== Mphosph10 U3 small nucleolar ribonucleoprotein protein MPP10, Mus musculus ==

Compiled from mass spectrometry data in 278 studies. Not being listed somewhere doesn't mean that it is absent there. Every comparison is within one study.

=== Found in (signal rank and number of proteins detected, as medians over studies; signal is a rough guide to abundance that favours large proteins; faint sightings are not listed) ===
  late 1-cell embryo | no. 740 of 5200 (2 studies, 360 to 1100)
  lymph node T cells | no. 990 of 7000 (1 study)
  B16-F10 cells | no. 1000 of 7400 (1 study)
  Th17 cells | no. 850 of 4600 (2 studies, 360 to 1300)
  LLC cells | no. 940 of 5500 (1 study)
  late 2-cell embryo | no. 940 of 5200 (2 studies, 740 to 1100)
  E0771 cells | no. 1000 of 6000 (1 study)
  fetal liver HSPCs | no. 840 of 3800 (1 study)
  pluripotent stem cells | no. 1200 of 7000 (1 study)
  Pfa1 cells | no. 890 of 4100 (1 study)
  CGR8 cells | no. 1100 of 6000 (1 study)
  small cell lung cancer cells | no. 1100 of 5700 (1 study)
  spermatogonia | no. 1100 of 5900 (2 studies, 1100 to 1200)
  blood progenitor cells | no. 1300 of 8300 (1 study)
  MH22a cells | no. 1200 of 6300 (1 study)
  spermatocytes | no. 1300 of 7000 (1 study)
  T cells | no. 1300 of 6800 (2 studies, 890 to 1800)
  gastruloids | no. 1200 of 5000 (1 study)
  embryo head | no. 1500 of 7400 (1 study)
  colon epithelium (Mus musculus with Citrobacter rodentium) | no. 1400 of 6300 (1 study)
  preCFU-E bone marrow progenitors | no. 1200 of 4400 (1 study)
  MII oocytes | no. 1300 of 5200 (2 studies, 460 to 2200)
  anterior presomitic mesoderm | no. 1700 of 7500 (1 study)
  posterior presomitic mesoderm | no. 1600 of 7400 (1 study)
  IMG microglial cells | no. 1700 of 7700 (2 studies, 1100 to 2200)
  somites | no. 1700 of 7500 (1 study)
  embryo | no. 1500 of 5700 (1 study)
  ML-1 cells | no. 1700 of 7000 (1 study)
  CD8+ T cells | no. 1600 of 6500 (15 studies, middle half 1400 to 1900)
  B16 cells | no. 1500 of 5600 (1 study)
  head | no. 1500 of 5800 (1 study)
  Ba/F3 cells | no. 1400 of 4900 (3 studies, 1400 to 1500)
  Neuro-2a cells | no. 1700 of 6900 (3 studies, 1600 to 1900)
  NSC-34 cells | no. 1600 of 6300 (1 study)
  embryonic stem cells | no. 1500 of 4900 (25 studies, middle half 930 to 1700)
  orthotopic ovarian tumor | no. 650 of 930 (1 study)
  cytotoxic T cells | no. 1700 of 6600 (5 studies, 1500 to 2500)
  B cells | no. 1700 of 6000 (3 studies, 1200 to 3100)
  kidney medullary cells | no. 1400 of 4200 (1 study)
  N9 microglia | no. 1800 of 6300 (1 study)
  hepatoma cells | no. 2100 of 8600 (1 study)
  activated B cells | no. 2000 of 7800 (2 studies, 1400 to 2700)
  muscle satellite cells | no. 1200 of 2700 (1 study)
  fibroblasts | no. 1900 of 6400 (2 studies, 1700 to 2100)
  immortalized bone marrow-derived macrophages | no. 1700 of 5100 (3 studies, 440 to 1900)
  preMegE bone marrow progenitors | no. 1600 of 4200 (1 study)
  activated splenocytes | no. 1700 of 5000 (1 study)
  RIL-175 cells | no. 1100 of 1900 (1 study)
  mammary tumor cells | no. 1300 of 2700 (1 study)
  Pfa1 embryonic fibroblasts | no. 1300 of 2800 (1 study)
  pancreatic cancer cells | no. 2100 of 7100 (1 study)
  LM3 cells | no. 1900 of 5800 (1 study)
  blastocyst | no. 1700 of 4300 (4 studies, 1200 to 2300)
  AML cells | no. 2000 of 5600 (1 study)
  LSK hematopoietic stem and progenitor cells | no. 1000 of 1500 (1 study)
  J774A.1 cells | no. 2000 of 5900 (1 study)
  BV-2 cells | no. 2100 of 6200 (3 studies, 1100 to 2300)
  immortalized macrophages | no. 1900 of 4900 (1 study)
  Th2 cells | no. 2300 of 7200 (2 studies, 1300 to 3400)
  CD4+ T cells | no. 2400 of 7100 (7 studies, 1400 to 3000)
  MIN6 cells | no. 2600 of 8300 (1 study)
  spinal cord neural stem cells | no. 2100 of 5400 (1 study)
  RAW264.7 cells | no. 2000 of 5100 (4 studies, 1100 to 3200)
  activated T cells | no. 1400 of 2300 (1 study)
  MutuDC cells | no. 2400 of 6400 (1 study)
  Y1 cells | no. 1700 of 3400 (1 study)
  skin fibroblasts | no. 2200 of 5400 (1 study)
  T-cell blasts | no. 1900 of 4100 (1 study)
  embryonic fibroblasts | no. 2400 of 6400 (19 studies, middle half 2200 to 2900)
  pancreatic islets | no. 2800 of 8500 (2 studies, 910 to 4700)
  lung tumor-derived cells | no. 1400 of 2000 (1 study)
  NIH-3T3 cells | no. 2200 of 4900 (7 studies, 1100 to 2600)
  iKras PDAC cells | no. 2200 of 5100 (1 study)
  hepatocytes | no. 2500 of 6600 (3 studies, 1000 to 3100)
  BMA3.1A7 cells | no. 2300 of 5500 (1 study)
  Hepa 1-6 cells | no. 2500 of 6100 (2 studies, 2300 to 2600)
  activated CD4+ T cells | no. 2200 of 4800 (1 study)
  osteoclasts | no. 1900 of 3400 (1 study)
  CLU177 cells | no. 2100 of 4100 (1 study)
  spleen B cells | no. 2500 of 5900 (2 studies)
  naive CD8+ T cells | no. 2300 of 4700 (2 studies, 1500 to 3000)
  testis | no. 3100 of 8900 (2 studies, 3000 to 3200)
  primary myoblasts | no. 2400 of 5000 (2 studies, 1500 to 3200)
  hematopoietic progenitor cells | no. 2700 of 6600 (1 study)
  spleen T cells | no. 1900 of 3300 (1 study)
  mIMCD-3 cells | no. 2400 of 5100 (2 studies, 2200 to 2600)
  bone marrow-derived macrophages | no. 2800 of 7100 (4 studies, 2100 to 5600)
  lung adenocarcinoma cells | no. 2500 of 5500 (1 study)
  colon epithelial cells | no. 2800 of 6800 (3 studies, 1800 to 3200)
  mini-oocytes | no. 2700 of 6000 (1 study)
  bone marrow pro/pre-B cells | no. 2300 of 4200 (1 study)
  pre-B cells | no. 2000 of 3100 (1 study)
  cortical neurons | no. 2600 of 5400 (3 studies, 1900 to 3100)
  tenocytes | no. 2800 of 6200 (1 study)
  paw skin | no. 3000 of 6900 (2 studies, 1200 to 4800)
  Hoxb8 progenitor cells | no. 2500 of 4800 (1 study)
  muscle stem cells | no. 3000 of 6900 (1 study)
  femur | no. 3000 of 6200 (1 study)
  KPK cells | no. 2300 of 3700 (1 study)
  intestinal organoids | no. 2800 of 5300 (2 studies, 2000 to 3500)
  spleen | no. 3500 of 8100 (7 studies, 1400 to 5300)
  AML12 cells | no. 2900 of 5600 (2 studies, 2000 to 3800)
  thymus | no. 3500 of 7900 (2 studies, 3400 to 3600)
  lung fibroblasts | no. 3300 of 7100 (1 study)
  round spermatids | no. 3300 of 7000 (1 study)
  natural killer cells | no. 2700 of 4600 (1 study)
  stomach | no. 3500 of 7400 (2 studies, 2200 to 4800)
  neural stem cells | no. 3100 of 6000 (2 studies, 1500 to 4800)
  cortical neurons (Mus musculus with West Nile virus) | no. 2900 of 4800 (1 study)
  NCU10K cells | no. 2500 of 3600 (1 study)
  small intestine | no. 3000 of 5200 (1 study)
  pelvis | no. 3200 of 6100 (1 study)
  neocortex | no. 3000 of 5100 (1 study)
  intestinal epithelial cells | no. 3600 of 7300 (1 study)
  MEF cells | no. 3100 of 5100 (1 study)
  GT1-7 cells | no. 2800 of 4200 (1 study)
  bone marrow monocytes | no. 2800 of 4200 (1 study)
  spinal cord stem cell cultures | no. 3000 of 4900 (1 study)
  pancreatic epithelial cells | no. 3200 of 5400 (1 study)
  microglia | no. 3700 of 7000 (5 studies, 600 to 6600)
  intestinal crypts | no. 2800 of 4100 (1 study)
  ovary | no. 3700 of 6900 (2 studies, 3600 to 3700)
  pericytes | no. 3200 of 5000 (1 study)
  pancreas | no. 3900 of 7400 (2 studies, 3100 to 4700)
  cortical astrocytes | no. 3600 of 6500 (1 study)
  forearm bone | no. 3600 of 6400 (1 study)
  cancer-associated fibroblasts | no. 3400 of 5500 (1 study)
  C2C12 cells | no. 3600 of 6100 (2 studies, 3400 to 3700)
  glomerulus | no. 3900 of 7400 (2 studies, 3300 to 4600)
  mast cells | no. 3700 of 6600 (1 study)
  large intestine | no. 4000 of 7300 (1 study)
  retinal progenitor cells | no. 3200 of 4700 (1 study)
  intestine | no. 4100 of 7800 (2 studies, 3500 to 4800)
  kidney | no. 3900 of 6800 (3 studies, 3600 to 6500)
  marginal zone B cells | no. 3300 of 4900 (1 study)
  splenic marginal zone B cells | no. 3300 of 4900 (1 study)
  podocytes | no. 4200 of 7400 (1 study)
  liver | no. 4000 of 6500 (19 studies, middle half 3000 to 4700)
  heart | no. 3800 of 5700 (2 studies, 3100 to 4500)
  peritoneal macrophages | no. 4300 of 6800 (1 study)
  γδT17 cells | no. 4100 of 6100 (1 study)
  bone marrow inflammatory monocytes | no. 4400 of 6700 (1 study)
  spinal cord macrophages | no. 4900 of 8400 (1 study)
  astrocytes | no. 4200 of 6100 (1 study)
  colon | no. 5200 of 9400 (2 studies, 4600 to 5900)
  retina | no. 4800 of 7700 (1 study)
  forebrain | no. 4900 of 7600 (1 study)
  thoracic aorta | no. 5200 of 7900 (1 study)
  hippocampal neurons | no. 5400 of 8000 (1 study)
  brain | no. 6100 of 9400 (1 study)
  glomeruli | no. 6300 of 9700 (1 study)

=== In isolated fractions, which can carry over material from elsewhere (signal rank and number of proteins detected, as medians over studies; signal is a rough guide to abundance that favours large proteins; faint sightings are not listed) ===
  embryonic stem cells, mitotic chromosomes | no. 140 of 3100 (1 study)
  pluripotent stem cells, chromatin | no. 240 of 5600 (1 study)
  embryonic stem cells, nucleus | no. 240 of 4900 (2 studies, 210 to 280)
  embryonic stem cells, chromatin | no. 330 of 3400 (6 studies, 260 to 480)
  iKras PDAC cells, RNA-bound proteins (OOPS interface) | no. 410 of 2200 (1 study)
  early differentiated embryonic stem cells, chromatin | no. 660 of 4200 (1 study)
  epiblast stem cells, chromatin | no. 660 of 4000 (1 study)
  liver, nucleus | no. 560 of 2800 (1 study)
  leptotene/zygotene spermatocytes, chromatin | no. 470 of 1700 (1 study)
  liver, pericentric heterochromatin | no. 560 of 2100 (1 study)
  C2C12 cells, nucleus | no. 1000 of 5800 (1 study)
  embryonic stem cells, nuclear extract | no. 920 of 3800 (1 study)

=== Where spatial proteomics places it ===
  nucleus, non-chromatin | E14TG2a cells
  nuclear pore complex/nuclear | primary neurons

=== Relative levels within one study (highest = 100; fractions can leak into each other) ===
  late 1-cell embryo 100, MII oocytes 89, 4-cell embryo 21, late 2-cell embryo 19, down to 8-cell embryo 10
  BV-2 cells 100, microglia 23, cultured microglia 6
  paw skin 100
  fractions of neural stem cells: nucleus 100, whole 16, cytosol 15

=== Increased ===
  primary B cells from mouse lymph nodes, activated in culture; LPS + IL-4 stimulation vs naive: 4.6× (n=3)
  primary B cells from mouse lymph nodes; activated vs naive: 2.8× (n=3)
  CD19+ B cells sorted from lymph nodes of adult C57BL/6 mice; LPS and IL-4 (24 h) vs naive: 2.7× (n=3)
  B cells purified from lymph nodes of adult C57BL/6 mice; anti-CD40 (40 h) vs naive: 1.5× (n=3)
  B cells purified from lymph nodes of adult C57BL/6 mice; anti-CD40 + IL-4 (40 h) vs naive: 2.5× (n=3)
  B cells purified from lymph nodes of adult C57BL/6 mice; anti-IgM (40 h) vs naive: 2.6× (n=3)
  B cells purified from lymph nodes of adult C57BL/6 mice; anti-IgM + anti-CD40 (40 h) vs naive: 3.2× (n=3); this study has 2 more such comparisons
  blastocysts from C57BL/6J female x PWK/PhJ male mice, cultured in vitro from 8-cell embryos vs full-grown oocytes of C57BL/6J female mice; blastocyst vs full-grown oocyte: quantified only in Blastocyst (n=2)
  sorted CD45-intermediate B220-intermediate IgM-negative pro- and pre-B cell precursors from bone marrow of mice; leukemia with heterozygous mutant IL7R vs control pro/pre-B cells: 1.7× (n=3)
  sorted CD45-intermediate B220-intermediate IgM-negative pro- and pre-B cell precursors from bone marrow of mice; leukemia with homozygous mutant IL7R vs control pro/pre-B cells: 2.1× (n=3)
  CD8+ T cells from wild-type mice; CD3/CD28 stimulation for 48 h vs not stimulated, Foxk1 knockout: 1.6× (n=4)
  EpCAM+ colonic epithelial cells sorted from distal colon of C57BL/6 mice; wild-type C. rodentium-attached cells (6 dpi) vs uninfected: 1.6× (n=3)
  EpCAM+ colonic epithelial cells sorted from distal colon of C57BL/6 mice; CRM12 C. rodentium-attached cells (6 dpi) vs uninfected: 1.9× (n=3)
  mouse embryonic fibroblasts and early iPSC colonies during reprogramming with Yamanaka factors; CYLD-deficient vs wild-type, day 4 of reprogramming: 1.9× (n=3)
  mouse embryonic fibroblasts and early iPSC colonies during reprogramming with Yamanaka factors; day 3 vs day 0 of reprogramming, wild-type: 1.8× (n=3)
  mouse embryonic fibroblasts and early iPSC colonies during reprogramming with Yamanaka factors; day 3 vs day 0 of reprogramming, CYLD-deficient: 1.6× (n=3)
  immortalized mouse macrophages (wild type); LPS (6 h) vs untreated: 1.6× (n=3)
  immortalized mouse macrophages with CRISPR MARCKS knockout; LPS (24 h) vs untreated, in MARCKS knockout cells: 1.6× (n=3)
  intestinal epithelial cells isolated from the colon of mice; wild-type Citrobacter rodentium infection vs uninfected: 2.5× (n=2)
  kidney of adult male C57BL/6 mice; sepsis-associated acute kidney injury vs sepsis without kidney injury, both 24 h after LPS: 2× (n=6)
  kidney of male mice; ischemia-reperfusion injury vs sham, both on control diet: quantified only in IRI control diet (n=3)
  late 1-cell embryos of B6D2F1 mice vs metaphase II oocytes of B6D2F1 mice; late 1-cell embryos vs MII oocytes: 2.4× (n=2)
  liver of mice; liver-specific Lonp1 knockout vs wild type: 1.7× (n=3)
  mouse MBEC4 brain microvascular endothelial cells; low arginine vs normal arginine medium, both with DMSO: 1.6× (n=3)
  mouse MBEC4 brain microvascular endothelial cells; low arginine vs normal arginine medium, both with GCN2iB: 1.6× (n=3)
  mouse embryonic fibroblast (MEF) cells; osmotic stress (sucrose 450 mosm/L, 24 h) vs control medium, both mock transfected: 1.6× (n=5)
  naive CD4+ T cells purified from spleens of mice; 24 h activation with anti-CD3/CD28 vs resting, young mice: 5× (n=3)
  cultured NG2-positive pericytes from mouse skin; siRNA knockdown vs negative control siRNA: 1.6× (n=3)
  in vitro-expanded IL-17-producing γδ T cells from mouse lymph nodes; IL-1β and IL-23 (psoriatic) vs IL-7 alone (homeostatic): 1.5× (n=12)

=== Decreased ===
  mouse oocytes and preimplantation embryos; 8-cell embryo vs 4-cell embryo: 2× (n=3)
  splenic follicular B cells from mice, sorted and activated in culture with anti-IgM and IL-4 for 24 h; Myc knockout vs control: 1.7× (n=3)
  cytoplasmic fraction of bone marrow cells from INR leukemic mice co-cultured with bone marrow endothelial cells; Compound 27 Elovl1 inhibitor (5 days) vs vehicle: 1.6× (n=3)
  EpCAM+ colonic epithelial cells sorted from distal colon of C57BL/6 mice; C. rodentium-attached vs non-attached cells, wild-type infection at 6 dpi: 1.7× (n=3)
  EpCAM+ colonic epithelial cells sorted from distal colon of C57BL/6 mice; C. rodentium-attached vs non-attached cells, CRM12 infection at 6 dpi: 1.5× (n=3)
  cultured dorsal root ganglion explants of adult wild-type mice; oxaliplatin (50 uM, 48 h) vs vehicle: quantified only in Vehicle (n=4)
  cultured dorsal root ganglion explants of adult wild-type mice; oxaliplatin (25 uM, 48 h) vs vehicle: quantified only in Vehicle (n=4)
  chromatin purified by SPACE from 46C mouse embryonic stem cells; 2i + LIF medium vs serum + LIF medium: 1.8× (n=2)
  mouse EPP2 pancreatic cancer cells with doxycycline-induced Cas9; Ctu1 knockout vs control, both with 50 nM rapamycin: 1.7× (n=5)
  mouse EPP2 pancreatic cancer cells with doxycycline-induced Cas9; Elp3 knockout vs control, both with 50 nM rapamycin: 1.6× (n=5)
  neutrophils differentiated from mouse Hoxb8 cells for 4 days vs mouse Hoxb8 cell-derived progenitors, before differentiation; day 4 neutrophils vs day 0 progenitors, control cells: 6.1× (n=3)
  mini-gut organoids grown from mouse Lgr5+ intestinal stem cells in Matrigel; differentiated enterocyte-like state (Wnt inhibition with IWP-2) vs crypt-like state (Wnt stimulation with CHIR99021): 4.1× (n=3)
  mini-gut organoids grown in Matrigel from mouse Lgr5+ intestinal stem cells; differentiated (Wnt inhibition, IWP-2) vs crypt-like (Wnt stimulation, CHIR99021): 4× (n=3)
  kidney of C57BL/6J mice; 4 weeks vs 1 week of age: 3.1× (n=10)
  quiescent primary lung fibroblasts from mice, grown to confluence in culture; 450 mOsm/l medium vs 350 mOsm/l control, both at 37 °C: 1.3× (n=2)
  macrophages differentiated in culture from mouse Hoxb8 progenitors with M-CSF; poly(I:C) (10 µg/ml, 24 h) vs untrained: 1.6× (n=4)
  mouse MH22a hepatoma cells; tirapazamine-resistant subline (kept in 5 µM tirapazamine) vs parental line: 1.4× (n=3)
  mouse NIH-3T3 fibroblasts; valinomycin with oleic acid vs valinomycin alone: 2.9× (n=3)
  primary hepatocytes isolated from liver of adult male C57BL/6NTac mice and 2D-cultured vs liver of adult male C57BL/6NTac mice; 24 h 2D culture of primary hepatocytes vs whole liver: 3× (n=8)

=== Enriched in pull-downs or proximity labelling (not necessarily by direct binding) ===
  mitotic lysate pellet of metaphase-arrested mouse E14Tg2a embryonic stem cells; flow-sorted mitotic chromosomes vs mitotic lysate pellet: 6.3× (n=3)
  EU-RNA click-chemistry pull-downs from mouse embryonic stem cells; EU-labelled vs no-EU control, 0 h of NANOG degradation: quantified only in EU 0 h (n=3)
  EU-RNA click-chemistry pull-downs from mouse embryonic stem cells; EU-labelled vs no-EU control, 6 h of NANOG degradation: 3.5× (n=3)
  streptavidin pull-downs of biotinylated proteins from S-phase synchronized mouse NIH3T3 cells; POLE3-TurboID pull-down vs control: quantified only in POLE3 (n=2)
  streptavidin pull-downs of biotinylated proteins from S-phase synchronized mouse NIH3T3 cells; POLE4-TurboID pull-down vs control: quantified only in POLE4 (n=2)
  streptavidin pull-downs with biotinylated RNA oligonucleotides from lysate of mouse NSC-34 cells; Biotin-pd7SK pull-down vs scrambled Biotin-scr control: 4.8× (n=3)
  anti-FLAG pull-downs from nuclear extracts of mouse P19 cells expressing Trnp1; FLAG-Trnp1 pull-down vs untagged Trnp1 control: 3.3× (n=3)
  streptavidin pull-downs from striatum of adult mice with APEX2 expressed in dopaminergic neurons; APEX2 labeling vs APEX2-negative control: quantified only in Str APEX2 (n=4)
  anti-EED pull-downs from mouse trophoblast stem cells; EED pull-down from wild-type vs Eed knockout cells: 2.8× (n=3)

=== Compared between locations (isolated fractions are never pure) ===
  Mus musculus nuclear extract; kidney vs liver, ZT4: 1.6× lower (n=3)
  Mus musculus nuclear extract; kidney vs liver, ZT10: 2.7× lower (n=3)
  Mus musculus nuclear extract; lung vs liver, ZT7: 7.8× lower (n=3)
  mouse neural stem cells; nucleus vs whole cell input: 6.2× higher (n=4)
  mouse neural stem cells; nucleus vs cytosol: 6.4× higher (n=4)
  Mus musculus T-cell blasts; TIS vs parental cell lysate: 7.5× lower (n=3)
  Mus musculus T-cell blasts; exosomes vs parental cell lysate: 36× lower (n=3)
  Mus musculus T-cell blasts; TIS vs parental cell lysate: 25× lower (n=3)
  Mus musculus T-cell blasts; exosomes vs parental cell lysate: quantified only in CD8 T cells (n=3)

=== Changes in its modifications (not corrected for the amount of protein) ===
  S164 phosphorylation (Q810V0): quiescent primary lung fibroblasts from mice, grown to confluence in culture; 450 mOsm/l medium vs 350 mOsm/l control, both at 37 °C: 2× lower (n=2)
  S172 phosphorylation (Q810V0): quiescent primary lung fibroblasts from mice, grown to confluence in culture; 450 mOsm/l medium vs 350 mOsm/l control, both at 37 °C: 2× lower (n=2)
  S346 phosphorylation (Q810V0): mouse 3T3-L1 adipocytes differentiated in culture; TNF vs untreated, both insulin-stimulated: 1.9× higher (n=4)
  S346 phosphorylation (Q810V0): mouse 3T3-L1 adipocytes differentiated in culture; antimycin A vs untreated, both insulin-stimulated: 1.8× higher (n=4)
  S346 phosphorylation (Q810V0): mouse Ba/F3 pro-B cells expressing JAK2 V617F; Ybx1 shRNA knockdown vs non-targeting shRNA: 1.9× lower (n=4)